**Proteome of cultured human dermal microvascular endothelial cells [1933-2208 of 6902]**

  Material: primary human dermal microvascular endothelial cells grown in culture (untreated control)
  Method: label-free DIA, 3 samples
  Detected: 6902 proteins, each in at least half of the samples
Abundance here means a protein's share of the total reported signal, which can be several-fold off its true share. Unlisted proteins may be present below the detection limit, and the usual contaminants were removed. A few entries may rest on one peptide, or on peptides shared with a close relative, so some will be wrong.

| Symbol | Amount (ppm) |
| --- | --- |
| SHC1 | 69 |
| SMAD2 | 69 |
| COPG2 | 69 |
| NDUFB4 | 69 |
| PPM1B | 69 |
| ENY2 | 69 |
| NCBP3 | 69 |
| DCPS | 69 |
| CERS2 | 69 |
| LRRC47 | 69 |
| AHCYL1 | 69 |
| DHX30 | 69 |
| NFKB1 | 69 |
| H2AX | 69 |
| ATP6V1G1 | 68 |
| TRIP6 | 68 |
| SNAP29 | 68 |
| YTHDF2 | 68 |
| GAPVD1 | 68 |
| HACD3 | 68 |
| SEC23IP | 68 |
| EMC3 | 68 |
| INTS1 | 68 |
| SNX8 | 68 |
| GBF1 | 68 |
| FDXR | 68 |
| ACOT1 | 68 |
| MICAL2 | 68 |
| PTMA | 68 |
| PUM1 | 68 |
| NELFE | 68 |
| SLC25A22 | 68 |
| DDX19A | 68 |
| HAT1 | 68 |
| POLR2C | 67 |
| GGH | 67 |
| KIF11 | 67 |
| PEX14 | 67 |
| RAB3GAP2 | 67 |
| C8orf33 | 67 |
| COX7C | 67 |
| AMFR | 67 |
| ENSG00000288681 | 67 |
| COX17 | 67 |
| BID | 67 |
| NECAP1 | 67 |
| PPIH | 67 |
| LSM12 | 67 |
| SERPINB8 | 67 |
| TPM4 | 66 |
| PUS1 | 66 |
| NF1 | 66 |
| WBP2 | 66 |
| MRPL48 | 66 |
| ARL6IP1 | 66 |
| COPS4 | 66 |
| OTULIN | 66 |
| MIPEP | 66 |
| ASPH | 66 |
| EXOC4 | 66 |
| PDLIM5 | 66 |
| QKI | 66 |
| CRAT | 66 |
| ARL1 | 66 |
| RRP15 | 66 |
| ENSG00000258674 | 66 |
| ATP6V1H | 66 |
| NUP160 | 66 |
| SLC29A1 | 66 |
| TTF2 | 66 |
| TMEM214 | 66 |
| ALDH3A2 | 66 |
| PYM1 | 66 |
| SLC4A2 | 66 |
| ZNF326 | 65 |
| TM9SF2 | 65 |
| NSDHL | 65 |
| ANLN | 65 |
| XAB2 | 65 |
| WDR12 | 65 |
| ABRACL | 65 |
| SNX6 | 65 |
| REEP5 | 65 |
| URM1 | 65 |
| ENOPH1 | 65 |
| ZC3H7B | 65 |
| ATP6AP1 | 65 |
| DHX29 | 65 |
| DCXR | 65 |
| WDR36 | 65 |
| ACSL4 | 65 |
| OSBPL8 | 65 |
| ALDH5A1 | 65 |
| LSM8 | 65 |
| APPL1 | 64 |
| GNE | 64 |
| ATG5 | 64 |
| EXOSC6 | 64 |
| UHRF1 | 64 |
| KIF2A | 64 |
| LUZP1 | 64 |
| LARP4B | 64 |
| PCYOX1 | 64 |
| DNAAF5 | 64 |
| MTFP1 | 64 |
| GOLPH3 | 64 |
| SP100 | 64 |
| TEX264 | 64 |
| PHLDA2 | 64 |
| FKBP9 | 64 |
| ROCK1 | 64 |
| TIAL1 | 64 |
| RFC2 | 64 |
| PPP3R1 | 64 |
| ACOT13 | 64 |
| CLIP2 | 63 |
| PPT1 | 63 |
| ERBIN | 63 |
| RRM1 | 63 |
| MAPK15 | 63 |
| TRIO | 63 |
| SHPK | 63 |
| GATAD2B | 63 |
| SUGP2 | 63 |
| CPT1A | 63 |
| UBE2E2 | 63 |
| MYADM | 63 |
| UBE2H | 63 |
| NAPG | 63 |
| PRAF2 | 63 |
| CTNNA2 | 63 |
| ZC3H11A | 63 |
| SEPHS1 | 63 |
| CDC73 | 63 |
| SYMPK | 63 |
| NUDT1 | 63 |
| MAGT1 | 63 |
| ZFPL1 | 63 |
| EIF4A2 | 63 |
| FAHD1 | 63 |
| PPP5C | 63 |
| CTSC | 63 |
| PAF1 | 63 |
| CDK9 | 63 |
| FTO | 63 |
| DHX37 | 63 |
| NTMT1 | 63 |
| ARMT1 | 63 |
| PNPLA6 | 63 |
| LZIC | 63 |
| CD46 | 63 |
| LPP | 63 |
| ESF1 | 62 |
| WASF2 | 62 |
| HJURP | 62 |
| MRPL27 | 62 |
| MRPL47 | 62 |
| SUPT6H | 62 |
| FKBP11 | 62 |
| COPS6 | 62 |
| FTH1 | 62 |
| NFU1 | 62 |
| MGME1 | 62 |
| ENSG00000267748 | 62 |
| COA7 | 62 |
| CD151 | 62 |
| RP2 | 62 |
| HS1BP3 | 62 |
| HDAC7 | 62 |
| TAF1C | 62 |
| VPS53 | 61 |
| NCOA5 | 61 |
| FASTKD5 | 61 |
| IGBP1 | 61 |
| NUP133 | 61 |
| RBPMS | 61 |
| ACSL1 | 61 |
| NAA50 | 61 |
| ABCF3 | 61 |
| DCUN1D1 | 61 |
| RAB3GAP1 | 61 |
| MTMR2 | 61 |
| NUDCD2 | 61 |
| ORC2 | 61 |
| UBE2A | 61 |
| YKT6 | 61 |
| GLG1 | 61 |
| ANO6 | 61 |
| ARPC1A | 61 |
| PIP4K2C | 61 |
| PLBD2 | 61 |
| XRCC1 | 61 |
| OAS3 | 61 |
| DCK | 61 |
| KYAT3 | 61 |
| CLTB | 61 |
| TMEM97 | 61 |
| ACAD9 | 61 |
| NIPSNAP2 | 61 |
| RPS6KA4 | 61 |
| MAD2L1 | 61 |
| EXOC2 | 61 |
| HK2 | 61 |
| RRN3 | 61 |
| RELCH | 61 |
| TRA2B | 61 |
| HSD17B7 | 61 |
| DUSP3 | 61 |
| STXBP3 | 61 |
| SNX17 | 61 |
| ESAM | 61 |
| FHOD1 | 61 |
| CLIP1 | 61 |
| OPA3 | 60 |
| CXADR | 60 |
| UTP20 | 60 |
| ITGB4 | 60 |
| LMF2 | 60 |
| AGRN | 60 |
| LAS1L | 60 |
| PYCR2 | 60 |
| IMPDH1 | 60 |
| RPL36AL | 60 |
| CSNK1A1 | 60 |
| KIF2C | 60 |
| HMBS | 60 |
| MBOAT7 | 60 |
| ITCH | 60 |
| MRPL58 | 60 |
| NUFIP2 | 60 |
| P4HA2 | 60 |
| ATAD1 | 60 |
| NUP62 | 60 |
| STK25 | 60 |
| DNAJC13 | 59 |
| LTV1 | 59 |
| LSM14A | 59 |
| IBTK | 59 |
| KPNA1 | 59 |
| PAPOLA | 59 |
| RRP9 | 59 |
| BYSL | 59 |
| RO60 | 59 |
| DOCK7 | 59 |
| NDUFAF4 | 59 |
| CDCA8 | 59 |
| KLK11 | 59 |
| PRPF3 | 59 |
| COPS8 | 59 |
| USP11 | 59 |
| SKIC3 | 59 |
| EXOSC8 | 59 |
| UBL4A | 59 |
| CORO7-PAM16 | 59 |
| CRLF3 | 58 |
| MYO6 | 58 |
| POLR1E | 58 |
| GPX4 | 58 |
| ME1 | 58 |
| ABI2 | 58 |
| COPS2 | 58 |
| THOC1 | 58 |
| NUP58 | 58 |
| ARHGEF7 | 58 |
| TMEM126A | 58 |
| DEPDC1B | 58 |
| ALDOC | 58 |
| NMES1 | 58 |
| COMMD10 | 58 |
| TTC4 | 58 |
| CMTM7 | 58 |
| NBN | 58 |
| WASHC1 | 58 |
| EPN1 | 58 |
| ZNF185 | 58 |
| ASL | 58 |